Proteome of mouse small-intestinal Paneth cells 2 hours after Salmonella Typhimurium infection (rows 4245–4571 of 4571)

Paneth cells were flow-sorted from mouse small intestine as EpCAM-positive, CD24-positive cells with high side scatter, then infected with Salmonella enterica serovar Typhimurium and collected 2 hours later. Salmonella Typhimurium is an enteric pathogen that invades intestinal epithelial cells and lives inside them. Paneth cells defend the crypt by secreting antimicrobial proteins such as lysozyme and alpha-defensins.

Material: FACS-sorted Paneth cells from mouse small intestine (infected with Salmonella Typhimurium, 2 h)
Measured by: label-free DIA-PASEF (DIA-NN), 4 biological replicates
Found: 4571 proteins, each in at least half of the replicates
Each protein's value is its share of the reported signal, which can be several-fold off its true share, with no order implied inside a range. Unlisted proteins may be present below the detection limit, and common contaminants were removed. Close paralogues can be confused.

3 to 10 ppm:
Abat; Abcc3; Abcd1; Abcg2; Abt1; Actg2; Afg2b; Agap3; Agrn; Aldh3b1; Anapc2; Ano9; Anpep; Antkmt; Anxa3; Apba3.
Aplp2; Arhgef12; Arhgef2; Arhgef40; Arl5b; Atg2a; Atp6ap1; Atp9b; Atpaf2; B3glct; Baz1a; Bcl2l1; Bfar; Blnk; Brap; Brd8.
C2cd2; Cbr3; Ccdc97; Ccn1; Cd63; Cdca7; Cdk7; Cds1; Cep43; Ces1d; Champ1; Chuk; Cir1; Clcn7; Clrn3; Coq8b.
Coro2a; Cpeb4; Cryzl2; Cttnbp2nl; Cyld; Dalrd3; Ddx10; Ddx28; Ddx51; Dgka; Dhodh; Dnaaf5; Dnajc16; Dock11; Dpy19l1; Ecd.
Ece1; Echdc2; Egfr; Eogt; Ep400; Ephb4; Eral1; Erbb2; Fam185a; Fam210b; Fam3b; Far1; Far2; Fars2; Fbxl20; Fbxo30.
Fgd4; Fhl1; Fig4; Fpgs; Frmd8; Gde1; Gk; Glce; Gle1; Glipr2; Glt8d1; Gmeb2; Gnpat; Gpat4; Gps2; Grk6.
Gsdmc2; Gtpbp3; H2-Ab1; H2-T3; H6pd; Hdhd5; Heatr5a; Heatr6; Hebp1; Herc2; Hmgcr; Hnf4g; Hpgds; Icmt; Ifngr1; Igtp.
Insr; Ipo11; Ipo8; Isca1; Itm2c; Itprid2; Kank1; Kctd10; Kif15; Kif4; L1cam; Lama5; Lias; Llgl1; Lrch1; Lrrc41.
Lrrc66; Mak16; Mal2; Map2k6; Map3k7; Map4k5; Mapk8; Marveld2; Med4; Melk; Mfsd9; Mlh1; Mlkl; Mlxipl; Mospd2; Mpv17.
Mrm1; Mrpl16; Mrpl42; Mterf4; Mtpap; Myo19; Nacc1; Nagpa; Nat8; Nbr1; Ncoa2; Ncoa3; Ncstn; Ndufa11; Ndufaf5; Nek7.
Nlrp6; Nme4; Noa1; Noxo1; Nsun4; Nubpl; Oma1; Optn; Pals1; Pan2; Pank2; Parp14; Patj; Pcnt; Pdf; Pdpr.
Pex10; Pex12; Pex6; Pgap4; Pgs1; Pi4k2a; Pik3c2a; Pipox; Pir; Pkp4; Plek2; Plekha2; Plekhg3; Plk1; Plod3; Plscr1.
Pofut1; Pogz; Polr1f; Pptc7; Prkcz; Prkdc; Prom1; Prrc2b; Pstk; Ptcd2; Ptpn3; Ptpra; Ptprf; Pxylp1; Pyroxd1; Q91Z58 (Uncharacterized protein C6orf132 homolog).
R3hdm4; Rab19; Rab32; Rab3b; Raf1; Rap2c; Rassf7; Rbm45; Rcl1; Rgn; Riok2; Rnf128; Rnf14; Rps6ka4; Rpusd4; Rras.
Rreb1; Rtkn; Scg3; Scml4; Sema3b; Senp1; Serpinb5; Sfxn2; Sh3bp4; Sirt1; Sirt4; Sirt7; Slc12a6; Slc25a25; Slc25a36; Slc29a1.
Slc67a1; Slc6a9; Smarcad1; Smg1; Smg6; Smim24; Snx17; Sp2; Spg21; Spint1; Sptlc2; St14; Stap2; Steap3; Sult1b1; Sun2.
Tacc2; Tax1bp1; Tdp2; Tead1; Tefm; Tex10; Tgfbr1; Thap11; Tmem120a; Tmem126b; Tmem131; Tmem161a; Tmem168; Tmem176b; Tmem177; Tmem222.
Tmem30a; Tnip1; Tnk1; Tnk2; Tomm40; Tor2a; Tor3a; Tppp3; Tprn; Trim26; Trip13; Trrap; Tubgcp2; Uck1; Uhrf1; Unk.
Urb1; Usp34; Usp43; Vps37b; Wdhd1; Xxylt1; Zcchc7; Zfp91; Zfyve21; Zfyve27; Zmiz1; Zmym2; Znf687; Zswim8.

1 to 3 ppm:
Acsm3; Cdc42ep1; Cdc42ep5; Chtf18; Clec2d; Daglb; Ddr1; Gpr39; Guf1; Heph; Kcnq1; Klf13; Kmt5a; Lipt1; Miga2; Ngef; Pam; Ptrh1; Rmnd1; Slc25a28; Slc25a40; Smyd2; Tmc5; Tp53bp2; Ubap1.